# Cartilage oligomeric matrix protein (COMP), Bos taurus

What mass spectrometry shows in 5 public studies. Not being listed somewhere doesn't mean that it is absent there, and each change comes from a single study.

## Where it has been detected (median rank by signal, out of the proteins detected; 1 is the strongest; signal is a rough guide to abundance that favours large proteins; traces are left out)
* blood serum [no. 76 of 400 (1 study)]

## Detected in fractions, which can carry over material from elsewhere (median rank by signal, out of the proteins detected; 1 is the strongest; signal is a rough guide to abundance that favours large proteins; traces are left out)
* articular cartilage, culture medium [no. 4 of 470 (1 study)]
* fetal bovine serum, small extracellular vesicles [no. 100 of 800 (1 study)]
* blood serum, filter-retained particles [no. 320 of 1100 (1 study)]

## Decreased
* TNFα/IL-6/sIL-6R cytokines vs untreated [culture medium of knee articular cartilage explants from 1-2-week-old calves]: 2-fold (n=3)
* heat inactivation after EV depletion vs heat inactivation before EV depletion [small extracellular vesicles isolated by ultracentrifugation from foetal bovine serum]: 1.5-fold (n=3)

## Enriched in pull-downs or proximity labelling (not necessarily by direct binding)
* anti-alpha4s pull-down vs OX8 control antibody pull-down [immunoprecipitates from bovine testis]: 21-fold (n=4)